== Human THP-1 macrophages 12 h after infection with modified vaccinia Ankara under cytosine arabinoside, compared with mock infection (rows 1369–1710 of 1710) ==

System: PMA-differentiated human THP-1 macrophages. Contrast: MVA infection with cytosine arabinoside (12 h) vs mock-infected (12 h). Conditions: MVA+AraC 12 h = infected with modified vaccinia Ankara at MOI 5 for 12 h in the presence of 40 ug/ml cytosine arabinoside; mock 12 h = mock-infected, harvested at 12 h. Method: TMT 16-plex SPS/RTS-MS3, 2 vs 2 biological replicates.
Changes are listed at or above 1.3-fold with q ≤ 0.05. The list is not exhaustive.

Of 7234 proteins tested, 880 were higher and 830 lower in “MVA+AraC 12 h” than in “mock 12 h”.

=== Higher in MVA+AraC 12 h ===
Structural maintenance of chromosomes flexible hinge domain-containing protein 1 (SMCHD1): 1.4×; Prolyl 3-hydroxylase 1 (P3H1): 1.4×; Unconventional myosin-Ic (MYO1C): 1.4×; Histone-lysine N-methyltransferase ASH1L (ASH1L): 1.4×; Large ribosomal subunit protein uL23m (MRPL23): 1.4×; Peptidyl-prolyl cis-trans isomerase B (PPIB): 1.4×; Mitochondrial import inner membrane translocase subunit Tim21 (TIMM21): 1.4×; 3-hydroxyisobutyryl-CoA hydrolase, mitochondrial (HIBCH): 1.4×; Large ribosomal subunit protein mL62 (MRPL58): 1.4×; Pogo transposable element with ZNF domain (POGZ): 1.4×; Inactive ubiquitin thioesterase OTULINL (OTULINL): 1.4×; ATP-binding cassette sub-family C member 4 (ABCC4): 1.4×; Peroxisomal 2,4-dienoyl-CoA reductase [(3E)-enoyl-CoA-producing] (DECR2): 1.4×; Methylcrotonoyl-CoA carboxylase subunit alpha, mitochondrial (MCCC1): 1.4×; NAD-dependent malic enzyme, mitochondrial (ME2): 1.4×; Glucoside xylosyltransferase 1 (GXYLT1): 1.4×; Disco-interacting protein 2 homolog B (DIP2B): 1.4×; m-AAA protease-interacting protein 1, mitochondrial (MAIP1): 1.4×; Procollagen galactosyltransferase 2 (COLGALT2): 1.4×; Myeloid-derived growth factor (MYDGF): 1.4×; Prohibitin 1 (PHB1): 1.4×; Mitochondrial import inner membrane translocase subunit Tim8 A (TIMM8A): 1.3×; TATA-box-binding protein (TBP): 1.3×; Target of rapamycin complex 2 subunit MAPKAP1 (MAPKAP1): 1.3×; Nucleoporin p58/p45 (NUP58): 1.3×; tRNA (adenine(58)-N(1))-methyltransferase, mitochondrial (TRMT61B): 1.3×; Ribosome-recycling factor, mitochondrial (MRRF): 1.3×; Epimerase family protein SDR39U1 (SDR39U1): 1.3×; Large ribosomal subunit protein bL35m (MRPL35): 1.3×; 3-hydroxy-3-methylglutaryl-CoA lyase, cytoplasmic (HMGCLL1): 1.3×.
Mitogen-activated protein kinase kinase kinase kinase 1 (MAP4K1): 1.3×; Carnitine O-palmitoyltransferase 1, liver isoform (CPT1A): 1.3×; ATP synthase mitochondrial F1 complex assembly factor 2 (ATPAF2): 1.3×; Condensin-2 complex subunit G2 (NCAPG2): 1.3×; 3-ketoacyl-CoA thiolase, mitochondrial (ACAA2): 1.3×; Zinc transporter 7 (SLC30A7): 1.3×; Copine-5 (CPNE5): 1.3×; Peroxisomal membrane protein PEX14 (PEX14): 1.3×; Deoxyguanosine kinase, mitochondrial (DGUOK): 1.3×; Histone-lysine N-methyltransferase SMYD3 (SMYD3): 1.3×; Small ribosomal subunit protein uS5m (MRPS5): 1.3×; Ras-specific guanine nucleotide-releasing factor RalGPS2 (RALGPS2): 1.3×; Large ribosomal subunit protein bL32m (MRPL32): 1.3×; CDGSH iron-sulfur domain-containing protein 3, mitochondrial (CISD3): 1.3×; Phytanoyl-CoA dioxygenase, peroxisomal (PHYH): 1.3×; Oxygen-dependent coproporphyrinogen-III oxidase, mitochondrial (CPOX): 1.3×; Small ribosomal subunit protein mS34 (MRPS34): 1.3×; Protein FAM136A (FAM136A): 1.3×; Malonyl-CoA-acyl carrier protein transacylase, mitochondrial (MCAT): 1.3×; ATP synthase F(0) complex subunit f, mitochondrial (ATP5MF): 1.3×; NADH dehydrogenase [ubiquinone] 1 alpha subcomplex assembly factor 2 (NDUFAF2): 1.3×; Interferon-related developmental regulator 1 (IFRD1): 1.3×; Large ribosomal subunit protein uL16m (MRPL16): 1.3×; Small ribosomal subunit protein mS33 (MRPS33): 1.3×; Integrator complex subunit 4 (INTS4): 1.3×; Methylcrotonoyl-CoA carboxylase beta chain, mitochondrial (MCCC2): 1.3×; Cytochrome b-c1 complex subunit Rieske, mitochondrial (UQCRFS1): 1.3×; Cytochrome b-c1 complex subunit 7 (UQCRB): 1.3×; Peroxisomal membrane protein 2 (PXMP2): 1.3×; 40-kDa huntingtin-associated protein (F8A1): 1.3×.
Alkyldihydroxyacetonephosphate synthase, peroxisomal (AGPS): 1.3×; Multidrug resistance-associated protein 1 (ABCC1): 1.3×; Vacuolar protein sorting-associated protein 26B (VPS26B): 1.3×; Mitochondrial transcription rescue factor 1 (MTRES1): 1.3×; Toll-like receptor 6 (TLR6): 1.3×; Pyrroline-5-carboxylate reductase 1, mitochondrial (PYCR1): 1.3×; Probable cysteine--tRNA ligase, mitochondrial (CARS2): 1.3×; Lysosome-associated membrane glycoprotein 1 (LAMP1): 1.3×; Condensin complex subunit 3 (NCAPG): 1.3×; Cytochrome c oxidase assembly factor 1 homolog (COA1): 1.3×; Hyccin 2 (HYCC2): 1.3×; ATP synthase F(1) complex subunit epsilon, mitochondrial (ATP5F1E): 1.3×; Serine/threonine-protein phosphatase 6 regulatory ankyrin repeat subunit A (ANKRD28): 1.3×; Reticulocalbin-1 (RCN1): 1.3×; NAD(P) transhydrogenase, mitochondrial (NNT): 1.3×; Metal-response element-binding transcription factor 2 (MTF2): 1.3×; Cytochrome b-c1 complex subunit 1, mitochondrial (UQCRC1): 1.3×; Protein FAM210A (FAM210A): 1.3×; N-alpha-acetyltransferase 16, NatA auxiliary subunit (NAA16): 1.3×; Malate dehydrogenase, mitochondrial (MDH2): 1.3×; Transmembrane protein 65 (TMEM65): 1.3×; 2-hydroxyacyl-CoA lyase 1 (HACL1): 1.3×; Mannosyl-oligosaccharide glucosidase (MOGS): 1.3×; Thioredoxin domain-containing protein 12 (TXNDC12): 1.3×; Ubiquitin carboxyl-terminal hydrolase 34 (USP34): 1.3×; Large ribosomal subunit protein uL3m (MRPL3): 1.3×; Tetratricopeptide repeat protein 19, mitochondrial (TTC19): 1.3×; Small ribosomal subunit protein uS14m (MRPS14): 1.3×; Alpha-ketoglutarate dehydrogenase component 4 (KGD4): 1.3×; Major centromere autoantigen B (CENPB): 1.3×.
Retinol dehydrogenase 14 (RDH14): 1.3×; Nucleoporin Nup37 (NUP37): 1.3×; Alpha/beta hydrolase domain-containing protein 17B (ABHD17B): 1.3×; Hypoxia up-regulated protein 1 (HYOU1): 1.3×; Large ribosomal subunit protein uL13m (MRPL13): 1.3×; Probable ATP-dependent RNA helicase DDX60-like (DDX60L): 1.3×; Cytochrome b-c1 complex subunit 6, mitochondrial (UQCRH): 1.3×; Core histone macro-H2A.1 (MACROH2A1): 1.3×; Endoplasmic reticulum aminopeptidase 1 (ERAP1): 1.3×; ATP synthase peripheral stalk subunit OSCP, mitochondrial (ATP5PO): 1.3×; Translation initiation factor IF-3, mitochondrial (MTIF3): 1.3×; Elongation factor Tu, mitochondrial (TUFM): 1.3×; Serine/threonine-protein kinase VRK1 (VRK1): 1.3×; Rho GTPase-activating protein 9 (ARHGAP9): 1.3×; Transcription elongation factor, mitochondrial (TEFM): 1.3×; Isoleucine--tRNA ligase, mitochondrial (IARS2): 1.3×; A disintegrin and metalloproteinase with thrombospondin motifs 15 (ADAMTS15): 1.3×; Integrin alpha-X (ITGAX): 1.3×; Annexin A1 (ANXA1): 1.3×; B-cell lymphoma/leukemia 10 (BCL10): 1.3×; Mitochondrial import inner membrane translocase subunit Tim10 (TIMM10): 1.3×; Thioredoxin domain-containing protein 5 (TXNDC5): 1.3×; Pre-mRNA-processing factor 39 (PRPF39): 1.3×; Large ribosomal subunit protein mL44 (MRPL44): 1.3×; Thioredoxin domain-containing protein 11 (TXNDC11): 1.3×; WD repeat-containing protein 75 (WDR75): 1.3×; Acyl-coenzyme A thioesterase 13 (ACOT13): 1.3×; Cytochrome c oxidase subunit 4 isoform 1, mitochondrial (COX4I1): 1.3×; 3-hydroxyacyl-CoA dehydrogenase type-2 (HSD17B10): 1.3×; Coiled-coil domain-containing protein 134 (CCDC134): 1.3×.
Probable ATP-dependent RNA helicase DHX35 (DHX35): 1.3×; Alanine--tRNA ligase, mitochondrial (AARS2): 1.3×; Transducin beta-like protein 3 (TBL3): 1.3×; DNA replication licensing factor MCM6 (MCM6): 1.3×; F-box-like/WD repeat-containing protein TBL1X (TBL1X): 1.3×; Trimethylguanosine synthase (TGS1): 1.3×; Threonine--tRNA ligase, mitochondrial (TARS2): 1.3×; CDGSH iron-sulfur domain-containing protein 1 (CISD1): 1.3×; Lysophosphatidylcholine acyltransferase 1 (LPCAT1): 1.3×; Phosphatidylglycerophosphatase and protein-tyrosine phosphatase 1 (PTPMT1): 1.3×; Small ribosomal subunit protein mS39 (PTCD3): 1.3×; Proteasome subunit beta type-4 (PSMB4): 1.3×; Lysosome-associated membrane glycoprotein 2 (LAMP2): 1.3×; Methylmalonyl-CoA epimerase, mitochondrial (MCEE): 1.3×; Proton-coupled zinc antiporter SLC30A9, mitochondrial (SLC30A9): 1.3×; Condensin-2 complex subunit H2 (NCAPH2): 1.3×; Annexin A11 (ANXA11): 1.3×; Lon protease homolog, mitochondrial (LONP1): 1.3×; Cyclin-T2 (CCNT2): 1.3×; Translational activator of cytochrome c oxidase 1 (TACO1): 1.3×; Mitochondrial amidoxime-reducing component 1 (MTARC1): 1.3×; Nuclear pore complex protein Nup155 (NUP155): 1.3×; tRNA methyltransferase 10 homolog C (TRMT10C): 1.3×; Transformer-2 protein homolog beta (TRA2B): 1.3×; Probable arginine--tRNA ligase, mitochondrial (RARS2): 1.3×; Myeloid cell nuclear differentiation antigen (MNDA): 1.3×; N-acetylgalactosamine-6-sulfatase (GALNS): 1.3×; Myosin regulatory light chain 12B (MYL12B): 1.3×; Delta-1-pyrroline-5-carboxylate dehydrogenase, mitochondrial (ALDH4A1): 1.3×; Solute carrier family 53 member 1 (XPR1): 1.3×.
E3 ubiquitin-protein ligase Topors (TOPORS): 1.3×; NADH dehydrogenase [ubiquinone] iron-sulfur protein 6, mitochondrial (NDUFS6): 1.3×; Rho guanine nucleotide exchange factor 10-like protein (ARHGEF10L): 1.3×; N-acylethanolamine-hydrolyzing acid amidase (NAAA): 1.3×; U2 snRNP-associated SURP motif-containing protein (U2SURP): 1.3×; 26S proteasome non-ATPase regulatory subunit 3 (PSMD3): 1.3×; HAUS augmin-like complex subunit 4 (HAUS4): 1.3×; Anoctamin-6 (ANO6): 1.3×; Guanine nucleotide-binding protein subunit alpha-15 (GNA15): 1.3×; Hyccin (HYCC1): 1.3×; Gamma-secretase-activating protein (GSAP): 1.3×; RNA-binding protein 5 (RBM5): 1.3×; THO complex subunit 5 (THOC5): 1.3×; Glycerol-3-phosphate dehydrogenase, mitochondrial (GPD2): 1.3×; Lymphocyte antigen 75 (LY75): 1.3×; Mitochondrial adenyl nucleotide antiporter SLC25A24 (SLC25A24): 1.3×; Neurobeachin-like protein 1 (NBEAL1): 1.3×; Protein O-glucosyltransferase 1 (POGLUT1): 1.3×; NADH dehydrogenase [ubiquinone] 1 alpha subcomplex subunit 5 (NDUFA5): 1.3×; E2F-associated phosphoprotein (EAPP): 1.3×; Iron-sulfur cluster co-chaperone protein HscB (HSCB): 1.3×; Carnitine O-palmitoyltransferase 2, mitochondrial (CPT2): 1.3×; Protein lin-7 homolog A (LIN7A): 1.3×; NK-tumor recognition protein (NKTR): 1.3×; ETS-related transcription factor Elf-1 (ELF1): 1.3×; Condensin complex subunit 2 (NCAPH): 1.3×; NADH dehydrogenase [ubiquinone] iron-sulfur protein 5 (NDUFS5): 1.3×; GTP:AMP phosphotransferase AK3, mitochondrial (AK3): 1.3×; Junction-mediating and -regulatory protein (JMY): 1.3×; Pyruvate dehydrogenase E1 component subunit beta, mitochondrial (PDHB): 1.3×.
Small ribosomal subunit protein mS40 (MRPS18B): 1.3×; DnaJ homolog subfamily A member 3, mitochondrial (DNAJA3): 1.3×; Endoplasmic reticulum chaperone BiP (HSPA5): 1.3×; Heterogeneous nuclear ribonucleoprotein U (HNRNPU): 1.3×; Bridge-like lipid transfer protein family member 1 (BLTP1): 1.3×; Citrate synthase, mitochondrial (CS): 1.3×; Trafficking protein particle complex subunit 13 (TRAPPC13): 1.3×; Tyrosine-protein kinase Yes (YES1): 1.3×; LYR motif-containing protein 2 (LYRM2): 1.3×; Signal peptidase complex catalytic subunit SEC11A (SEC11A): 1.3×; Hydroxysteroid dehydrogenase-like protein 2 (HSDL2): 1.3×; Ethanolamine-phosphate cytidylyltransferase (PCYT2): 1.3×; Monocarboxylate transporter 4 (SLC16A3): 1.3×; DnaJ homolog subfamily B member 11 (DNAJB11): 1.3×; Sodium-coupled neutral amino acid symporter 2 (SLC38A2): 1.3×.

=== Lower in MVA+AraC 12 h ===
Forkhead box protein J3 (FOXJ3): 1.3×; Protein S100-A6 (S100A6): 1.3×; Steroid receptor RNA activator 1 (SRA1): 1.3×; REST corepressor 1 (RCOR1): 1.3×; Ubiquitin-associated protein 2-like (UBAP2L): 1.3×; Protein sprouty homolog 4 (SPRY4): 1.3×; CREB-regulated transcription coactivator 1 (CRTC1): 1.3×; G protein-regulated inducer of neurite outgrowth 3 (GPRIN3): 1.3×; Cytochrome b5 reductase 4 (CYB5R4): 1.3×.
SH3 domain and tetratricopeptide repeat-containing protein 1 (SH3TC1): 1.3×; Protein bicaudal D homolog 2 (BICD2): 1.3×; Ferritin light chain (FTL): 1.3×; Protein-tyrosine kinase 2-beta (PTK2B): 1.3×; Exostosin-2 (EXT2): 1.3×; BLOC-2 complex member HPS6 (HPS6): 1.3×; 1-phosphatidylinositol 4,5-bisphosphate phosphodiesterase beta-2 (PLCB2): 1.3×; Adrenocortical dysplasia protein homolog (ACD): 1.3×; AP-5 complex subunit beta-1 (AP5B1): 1.3×.
ADP-ribosylation factor GTPase-activating protein 3 (ARFGAP3): 1.3×; Spindle and centriole-associated protein 1 (SPICE1): 1.3×; Arpin (ARPIN): 1.3×; Synaptosomal-associated protein 29 (SNAP29): 1.3×; Vasculin-like protein 1 (GPBP1L1): 1.3×; TBC1 domain family member 22B (TBC1D22B): 1.3×; Beta-mannosidase (MANBA): 1.3×; Ubiquitin-associated protein 1 (UBAP1): 1.3×; Transmembrane protein 115 (TMEM115): 1.3×.
Prostatic acid phosphatase (ACP3): 1.3×; Nuclear distribution protein nudE homolog 1 (NDE1): 1.3×; Hepatocyte growth factor-regulated tyrosine kinase substrate (HGS): 1.3×; Plectin (PLEC): 1.3×; Coiled-coil domain-containing protein 92 (CCDC92): 1.3×; Coiled-coil domain-containing protein 9 (CCDC9): 1.3×; Bcl-2-like protein 1 (BCL2L1): 1.3×; Proton myo-inositol cotransporter (SLC2A13): 1.3×; Nuclear envelope integral membrane protein 1 (NEMP1): 1.3×.
Ankyrin repeat and MYND domain-containing protein 2 (ANKMY2): 1.3×; SAGA-associated factor 29 (SGF29): 1.3×; Protein adenylyltransferase FICD (FICD): 1.3×; Galectin-8 (LGALS8): 1.3×; Serglycin (SRGN): 1.3×; cAMP-dependent protein kinase catalytic subunit beta (PRKACB): 1.3×; UPF0696 protein C11orf68 (C11orf68): 1.3×; AP-5 complex subunit zeta-1 (AP5Z1): 1.3×; Sperm-associated antigen 7 (SPAG7): 1.3×.
ETS domain-containing transcription factor ERF (ERF): 1.3×; Activating transcription factor 7-interacting protein 1 (ATF7IP): 1.3×; X-linked retinitis pigmentosa GTPase regulator (RPGR): 1.3×; SH3 domain-binding protein 5 (SH3BP5): 1.3×; Dynein light chain roadblock-type 1 (DYNLRB1): 1.3×; MAP kinase-activated protein kinase 2 (MAPKAPK2): 1.3×; Apolipoprotein B receptor (APOBR): 1.3×; Protein FAM193A (FAM193A): 1.3×; Proline-rich protein PRCC (PRCC): 1.3×.
Double-stranded RNA-binding protein Staufen homolog 1 (STAU1): 1.3×; Protein SDA1 homolog (SDAD1): 1.3×; Protein CDV3 homolog (CDV3): 1.3×; DNA-directed RNA polymerase II subunit RPB11-a (POLR2J): 1.3×; YTH domain-containing family protein 1 (YTHDF1): 1.3×; Myelin basic protein (MBP): 1.3×; Plexin-D1 (PLXND1): 1.3×; FERM domain-containing protein 4A (FRMD4A): 1.3×; Ras GTPase-activating protein-binding protein 1 (G3BP1): 1.3×.
ATP-dependent zinc metalloprotease YME1L1 (YME1L1): 1.3×; E3 ubiquitin-protein ligase CBL-B (CBLB): 1.3×; Purine nucleoside phosphorylase LACC1 (LACC1): 1.3×; Ubiquitin-conjugating enzyme E2 Q1 (UBE2Q1): 1.3×; Neurofilament medium polypeptide (NEFM): 1.3×; Ribosomal RNA small subunit methyltransferase NEP1 (EMG1): 1.3×; E3 ubiquitin-protein ligase MGRN1 (MGRN1): 1.3×; Caskin-2 (CASKIN2): 1.3×; MAP kinase-activated protein kinase 3 (MAPKAPK3): 1.3×.
Carbohydrate sulfotransferase 11 (CHST11): 1.3×; Beta-parvin (PARVB): 1.3×; DNA-3-methyladenine glycosylase (MPG): 1.3×; Sulfiredoxin-1 (SRXN1): 1.3×; Mortality factor 4-like protein 2 (MORF4L2): 1.3×; Microtubule-associated protein 1S (MAP1S): 1.3×; Cell division control protein 42 homolog (CDC42): 1.3×; Protein FAM3C (FAM3C): 1.3×; Chromodomain-helicase-DNA-binding protein 9 (CHD9): 1.3×.
Transcriptional repressor p66-beta (GATAD2B): 1.3×; Protein-glutamine gamma-glutamyltransferase 2 (TGM2): 1.3×; Endothelial differentiation-related factor 1 (EDF1): 1.3×; Membrane-bound acylglycerophosphatidylinositol O-acyltransferase MBOAT7 (MBOAT7): 1.3×; Exostosin-like 3 (EXTL3): 1.3×; Sorting nexin-14 (SNX14): 1.3×; Zinc finger protein 684 (ZNF684): 1.3×; Ubiquitin carboxyl-terminal hydrolase 42 (USP42): 1.3×; UBX domain-containing protein 1 (UBXN1): 1.3×.
Putative monooxygenase p33MONOX (KIAA1191): 1.3×; Syntaxin-10 (STX10): 1.3×; Cytosolic iron-sulfur assembly component 3 (CIAO3): 1.3×; Meiosis regulator and mRNA stability factor 1 (MARF1): 1.3×; DNA-directed RNA polymerase II subunit RPB7 (POLR2G): 1.3×; BTB/POZ domain-containing protein KCTD12 (KCTD12): 1.3×; STING ER exit protein (STEEP1): 1.3×; Thioredoxin domain-containing protein 9 (TXNDC9): 1.3×; Cytoplasmic polyadenylation element-binding protein 4 (CPEB4): 1.3×.
Protein FAM50A (FAM50A): 1.3×; Mitogen-activated protein kinase kinase kinase 20 (MAP3K20): 1.3×; CMP-N-acetylneuraminate-beta-galactosamide-alpha-2,3-sialyltransferase 1 (ST3GAL1): 1.3×; SUZ RNA-binding domain-containing (SZRD1): 1.3×; Cytohesin-4 (CYTH4): 1.3×; Chromodomain-helicase-DNA-binding protein 8 (CHD8): 1.3×; Centrosomal protein CCDC61 (CCDC61): 1.3×; Serine/threonine-protein kinase 38 (STK38): 1.3×; BTB/POZ domain-containing adapter for CUL3-mediated RhoA degradation protein 3 (KCTD10): 1.3×.
[F-actin]-monooxygenase MICAL2 (MICAL2): 1.3×; Polyadenylate-binding protein-interacting protein 1 (PAIP1): 1.3×; SPATS2-like protein (SPATS2L): 1.3×; Rho GTPase-activating protein 31 (ARHGAP31): 1.3×; Peptidyl-prolyl cis-trans isomerase FKBP8 (FKBP8): 1.3×; 28S rRNA (uridine-N(3))-methyltransferase (SPOUT1): 1.3×; Thiamine-triphosphatase (THTPA): 1.3×; Clathrin interactor 1 (CLINT1): 1.3×; Ribosomal protein uL30-like (RPL7L1): 1.3×.
ESF1 homolog (ESF1): 1.3×; MTOR-associated protein MEAK7 (MEAK7): 1.3×; Disks large-associated protein 4 (DLGAP4): 1.3×; Autophagy-related protein 101 (ATG101): 1.3×; AMP deaminase 2 (AMPD2): 1.3×; SUN domain-containing protein 2 (SUN2): 1.3×; Tight junction-associated protein 1 (TJAP1): 1.3×; Diphthine methyltransferase (DPH7): 1.3×; Soluble calcium-activated nucleotidase 1 (CANT1): 1.3×.
Inactive tyrosine-protein kinase PRAG1 (PRAG1): 1.3×; Surfeit locus protein 6 (SURF6): 1.3×; Cytosolic iron-sulfur assembly component 2B (CIAO2B): 1.3×; Caspase-9 (CASP9): 1.3×; Uncharacterized protein C11orf98 (C11orf98): 1.3×; Protein zyg-11 homolog B (ZYG11B): 1.3×; Golgi SNAP receptor complex member 1 (GOSR1): 1.3×; SH3 and PX domain-containing protein 2B (SH3PXD2B): 1.3×; Transmembrane 9 superfamily member 2 (TM9SF2): 1.3×.
EH domain-binding protein 1-like protein 1 (EHBP1L1): 1.3×; Golgi reassembly-stacking protein 2 (GORASP2): 1.3×; Phosphatidylinositol 3,4,5-trisphosphate-dependent Rac exchanger 1 protein (PREX1): 1.3×; Uncharacterized protein C19orf47 (C19orf47): 1.3×; Thiamine pyrophosphokinase 1 (TPK1): 1.3×; Protein Hook homolog 3 (HOOK3): 1.3×; E3 ubiquitin-protein ligase RNF135 (RNF135): 1.3×; Biogenesis of lysosome-related organelles complex 1 subunit 4 (BLOC1S4): 1.3×; Ras-responsive element-binding protein 1 (RREB1): 1.3×.
Melanoma-associated antigen D2 (MAGED2): 1.3×; PHD finger protein 21A (PHF21A): 1.3×; Cathepsin Z (CTSZ): 1.3×.